Parp1 (Poly [ADP-ribose] polymerase 1) in Mus musculus (entries 1 to 207 of 415)

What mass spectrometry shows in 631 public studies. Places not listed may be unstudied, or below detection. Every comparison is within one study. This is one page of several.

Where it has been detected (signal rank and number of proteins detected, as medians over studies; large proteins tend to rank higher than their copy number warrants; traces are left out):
N9 microglia — no. 29 of 6300 (1 study)
spermatogonia — no. 36 of 5900 (2 studies, 14 to 57)
B cells — no. 55 of 6000 (3 studies, 37 to 68)
spleen B cells — no. 56 of 5900 (2 studies, 51 to 60)
E0771 cells — no. 57 of 6000 (1 study)
spermatocytes — no. 85 of 7000 (1 study)
MH22a cells — no. 88 of 6300 (1 study)
LLC cells — no. 84 of 5500 (1 study)
NSC-34 cells — no. 100 of 6300 (1 study)
gastruloids — no. 100 of 5000 (1 study)
activated B cells — no. 130 of 7800 (2 studies, 86 to 170)
retinal progenitor cells — no. 100 of 4700 (1 study)
bone marrow pro/pre-B cells — no. 100 of 4200 (1 study)
spinal cord neural stem cells — no. 120 of 5400 (1 study)
KP-1 cells — no. 100 of 3600 (1 study)
spinal cord stem cell cultures — no. 120 of 4900 (1 study)
B16-F10 cells — no. 150 of 7400 (1 study)
pluripotent stem cells — no. 150 of 7000 (1 study)
B16 cells — no. 140 of 5600 (1 study)
blood progenitor cells — no. 180 of 8300 (1 study)
KPK cells — no. 160 of 3700 (1 study)
Hoxb8-FL cells — no. 130 of 2600 (1 study)
CGR8 cells — no. 200 of 6000 (1 study)
neocortex — no. 190 of 5100 (1 study)
preMegE bone marrow progenitors — no. 180 of 4200 (1 study)
dorsal root ganglion macrophages — no. 120 of 1900 (1 study)
peritoneal exudate cells — no. 200 of 4700 (1 study)
head — no. 230 of 5800 (1 study)
embryonic stem cells — no. 220 of 4900 (26 studies, middle half 160 to 410)
lung fibroblasts — no. 270 of 7100 (1 study)
preCFU-E bone marrow progenitors — no. 230 of 4400 (1 study)
anterior presomitic mesoderm — no. 310 of 7500 (1 study)
lymph node T cells — no. 300 of 7000 (1 study)
ML-1 cells — no. 310 of 7000 (1 study)
posterior presomitic mesoderm — no. 320 of 7400 (1 study)
mini-oocytes — no. 290 of 6000 (1 study)
dendritic cells — no. 91 of 560 (1 study)
IMG microglial cells — no. 340 of 7700 (2 studies, 340 to 350)
somites — no. 340 of 7500 (1 study)
marginal zone B cells — no. 290 of 4900 (1 study)
Th2 cells — no. 360 of 7200 (2 studies, 270 to 440)
splenic marginal zone B cells — no. 300 of 4900 (1 study)
T cells — no. 340 of 5100 (4 studies, 160 to 960)
cortical neurons (Mus musculus with West Nile virus) — no. 340 of 4800 (1 study)
primary neurons — no. 470 of 9200 (1 study)
Y1 cells — no. 290 of 3400 (1 study)
BMA3.1A7 cells — no. 370 of 5500 (1 study)
LM3 cells — no. 400 of 5800 (1 study)
hematopoietic stem cells — no. 210 of 1500 (3 studies, 120 to 460)
preosteoclasts — no. 420 of 5600 (1 study)
AML cells — no. 420 of 5600 (1 study)
peritoneal mast cells — no. 400 of 4700 (1 study)
Th17 cells — no. 410 of 4600 (2 studies, 230 to 590)
round spermatids — no. 480 of 6100 (2 studies, 200 to 760)
spinal cord macrophages — no. 560 of 8400 (1 study)
bone marrow stromal cells — no. 180 of 800 (1 study)
cortical neurons — no. 480 of 5500 (7 studies, 360 to 2600)
J774A.1 cells — no. 510 of 5900 (1 study)
naive CD8+ T cells — no. 450 of 4700 (2 studies, 260 to 650)
PMJ2-R cells — no. 130 of 370 (1 study)
LSK hematopoietic stem and progenitor cells — no. 260 of 1500 (1 study)
Ba/F3 cells — no. 470 of 4900 (3 studies, 390 to 620)
testis — no. 490 of 5200 (9 studies, middle half 430 to 770)
tail tendon — no. 330 of 2300 (1 study)
skin fibroblasts — no. 510 of 5400 (1 study)
neural stem cells — no. 420 of 3600 (4 studies, 390 to 810)
spleen — no. 570 of 6300 (12 studies, middle half 340 to 880)
inhibitory forebrain neurons — no. 450 of 3800 (1 study)
fetal liver HSPCs — no. 450 of 3800 (1 study)
embryo head — no. 640 of 7400 (1 study)
Pfa1 cells — no. 490 of 4100 (1 study)
bone marrow monocytes — no. 490 of 4100 (1 study)
embryonic cerebral cortex — no. 610 of 6200 (2 studies, 540 to 670)
fibroblasts — no. 630 of 6400 (2 studies, 510 to 740)
forebrain — no. 680 of 7600 (1 study)
cortical astrocytes — no. 640 of 6500 (1 study)
neuroblastoma tumor — no. 730 of 8200 (2 studies, 610 to 840)
cytotoxic T cells — no. 650 of 6600 (5 studies, 600 to 860)
CD4+ T cells — no. 620 of 6100 (9 studies, middle half 380 to 670)
blastocyst — no. 520 of 4200 (5 studies, 410 to 1400)
bone marrow inflammatory monocytes — no. 670 of 6700 (1 study)
monocytic MDSCs — no. 360 of 1900 (1 study)
cortical cultures (Mus musculus with Human alphaherpesvirus 1) — no. 530 of 4100 (1 study)
lung tumor — no. 590 of 5000 (2 studies, 180 to 990)
microglia — no. 650 of 6000 (9 studies, middle half 470 to 980)
cortical projection neurons — no. 320 of 1400 (1 study)
pre-B cells — no. 470 of 3000 (2 studies, 320 to 620)
hematopoietic progenitor cells — no. 720 of 6600 (1 study)
γδT17 cells — no. 700 of 6100 (1 study)
activated splenocytes — no. 640 of 5000 (1 study)
T-cell blasts — no. 580 of 4100 (1 study)
BV-2 cells — no. 720 of 6100 (4 studies, 410 to 1100)
Neuro-2a cells — no. 680 of 5200 (4 studies, 380 to 900)
muscle satellite cells — no. 490 of 2700 (1 study)
hepatoma cells — no. 890 of 8600 (1 study)
colon epithelium (Mus musculus with Citrobacter rodentium) — no. 760 of 6300 (1 study)
lineage-negative bone marrow cells — no. 610 of 4000 (1 study)
diaphragm — no. 760 of 6100 (1 study)
CD8+ T cells — no. 780 of 6500 (15 studies, middle half 480 to 980)
RAW264.7 cells — no. 680 of 4900 (5 studies, 460 to 960)
Hoxb8 progenitor cells — no. 680 of 4800 (1 study)
EpH4 cells — no. 430 of 1800 (1 study)
liver endothelial cells — no. 680 of 4100 (1 study)
RAW264.7 cells (Mus musculus with Streptococcus suis) — no. 580 of 2800 (1 study)
thymus — no. 970 of 7900 (2 studies, 900 to 1000)
neural retina — no. 880 of 6200 (2 studies, 650 to 1100)
MEF cells — no. 800 of 5100 (1 study)
ovary — no. 930 of 6900 (2 studies, 550 to 1300)
lung tumor-derived cells — no. 480 of 1800 (1 study)
lung adenocarcinoma cells — no. 860 of 5500 (1 study)
glomerular endothelial cells — no. 730 of 4000 (1 study)
MutuDC cells — no. 930 of 6400 (1 study)
cardiac outflow tract — no. 920 of 6200 (1 study)
macrophages — no. 870 of 5500 (2 studies, 740 to 1000)
pancreatic epithelial cells — no. 870 of 5400 (1 study)
bone marrow — no. 790 of 4400 (4 studies, 690 to 1000)
forebrain excitatory neurons — no. 810 of 4700 (1 study)
cancer-associated fibroblasts — no. 920 of 5500 (1 study)
natural killer cells — no. 840 of 4600 (2 studies, 620 to 1100)
neural progenitor cells — no. 610 of 2400 (3 studies, 110 to 1400)
bone marrow-derived macrophages — no. 900 of 5100 (11 studies, middle half 650 to 1300)
naive CD4+ T cells — no. 750 of 3500 (4 studies, 310 to 1000)
cortical cultures — no. 670 of 2700 (2 studies, 650 to 680)
ileum — no. 800 of 3800 (2 studies, 490 to 1100)
NCU10K cells — no. 780 of 3600 (1 study)
CLU177 cells — no. 840 of 4100 (1 study)
CT26 cells — no. 600 of 2100 (1 study)
iKras PDAC cells — no. 950 of 5100 (1 study)
immortalized macrophages — no. 780 of 3400 (2 studies, 300 to 1300)
podocytes — no. 980 of 5500 (2 studies, 950 to 1000)
lens — no. 740 of 3100 (2 studies, 650 to 840)
liver sinusoidal endothelial cells — no. 1100 of 6500 (1 study)
large intestine — no. 1200 of 7300 (1 study)
NIH-3T3 cells — no. 940 of 4600 (8 studies, middle half 720 to 1200)
MIN6 cells — no. 1100 of 5600 (2 studies, 720 to 1400)
small intestine — no. 1100 of 6000 (2 studies, 860 to 1400)
sublingual gland — no. 900 of 3900 (1 study)
glomeruli — no. 1400 of 9700 (1 study)
colon epithelial cells — no. 1100 of 5800 (4 studies, 760 to 3200)
gastric epithelial cells — no. 990 of 4400 (1 study)
immortalized bone marrow-derived macrophages — no. 1000 of 4400 (5 studies, 550 to 1600)
pancreas — no. 1300 of 7000 (3 studies, 440 to 1600)
MPC3 cells — no. 800 of 2500 (1 study)
osteoclasts — no. 950 of 3400 (1 study)
embryonic fibroblasts — no. 1200 of 5000 (25 studies, middle half 840 to 1500)
adipose tissue — no. 1300 of 6500 (1 study)
cortical GFP-negative cells — no. 1000 of 3900 (2 studies, 990 to 1100)
splenic red pulp macrophages — no. 1300 of 6400 (1 study)
forepaw — no. 990 of 3500 (1 study)
primary myoblasts — no. 1200 of 5000 (2 studies, 1100 to 1300)
bEnd.3 cells — no. 1200 of 5300 (2 studies, 810 to 1700)
distal colon — no. 1300 of 6000 (1 study)
AML12 cells — no. 1100 of 4100 (3 studies, 460 to 1300)
intestinal organoids — no. 1200 of 4600 (3 studies, 730 to 1400)
back skin — no. 1000 of 3600 (1 study)
mesangial cells — no. 1000 of 3500 (1 study)
oocytes — no. 1100 of 3600 (5 studies, 960 to 1800)
tenocytes — no. 1400 of 6200 (1 study)
cardiomyocytes — no. 1400 of 5800 (2 studies, 1100 to 1600)
mammary tumor cells — no. 940 of 2800 (2 studies, 620 to 1300)
embryo — no. 1400 of 5400 (2 studies, 230 to 2500)
cultured microglia — no. 1600 of 7000 (1 study)
pancreatic cancer organoids — no. 1300 of 5100 (1 study)
retina — no. 1300 of 4500 (12 studies, middle half 880 to 1600)
muscle stem cells — no. 1400 of 5900 (2 studies, 1100 to 1800)
femur — no. 1500 of 6200 (1 study)
splenic CD4+ T cells — no. 780 of 1700 (1 study)
Hepa 1-6 cells — no. 1500 of 6100 (2 studies, 580 to 2400)
thalamus — no. 1800 of 8800 (1 study)
activated CD4+ T cells — no. 1300 of 4600 (2 studies, 1200 to 1500)
peritoneal macrophages — no. 1600 of 6800 (1 study)
Paneth cells — no. 1300 of 4600 (1 study)
morula — no. 780 of 1600 (3 studies, 700 to 1300)
induced regulatory T cells — no. 1200 of 3800 (1 study)
submandibular gland — no. 1200 of 3900 (1 study)
blood basophils — no. 1200 of 3700 (1 study)
blood myeloid cells — no. 1500 of 6000 (1 study)
forearm bone — no. 1600 of 6400 (1 study)
proximal colon — no. 1500 of 5900 (1 study)
Paneth cells (Mus musculus with Salmonella enterica) — no. 1400 of 4600 (1 study)
pelvis — no. 1600 of 6100 (1 study)
stomach — no. 1800 of 7700 (3 studies, 1500 to 2000)
mIMCD-3 cells — no. 1500 of 5100 (2 studies, 350 to 2600)
alveolar type 2 cells — no. 1300 of 3700 (1 study)
C2C12 cells — no. 1600 of 6100 (2 studies, 770 to 2500)
reprogrammed hepatocytes — no. 1300 of 3800 (1 study)
small cell lung cancer cells — no. 1600 of 5700 (1 study)
full-grown oocytes — no. 1200 of 3200 (2 studies, 960 to 1500)
lung — no. 1700 of 6000 (16 studies, middle half 1500 to 2300)
Hoxb8-derived macrophages — no. 1600 of 5100 (2 studies, 1400 to 1800)
muscle — no. 1300 of 3500 (2 studies, 1100 to 1500)
intestinal epithelial cells — no. 1900 of 7300 (1 study)
pancreatic islets — no. 1700 of 5900 (5 studies, 1100 to 2500)
8-cell embryo — no. 1400 of 3900 (2 studies, 1000 to 1800)
jejunum — no. 1700 of 5400 (3 studies, 1600 to 1700)
lacrimal gland — no. 880 of 1500 (1 study)
TtT/GF cells — no. 1000 of 2000 (1 study)
paw skin — no. 1900 of 6900 (2 studies, 1400 to 2400)
Pfa1 embryonic fibroblasts — no. 1000 of 1900 (1 study)
3T3-L1 adipocytes — no. 1300 of 3000 (1 study)
kidney glomerulus — no. 2200 of 8800 (1 study)
thoracic aorta — no. 2100 of 7900 (1 study)
activated T cells — no. 1100 of 2300 (1 study)
cardiac endothelial cells — no. 1100 of 2100 (1 study)
kidney — no. 1800 of 5800 (19 studies, middle half 1500 to 2900)
gonadal adipose tissue — no. 2000 of 6400 (1 study)
intestinal crypts — no. 1500 of 3800 (2 studies, 1200 to 1800)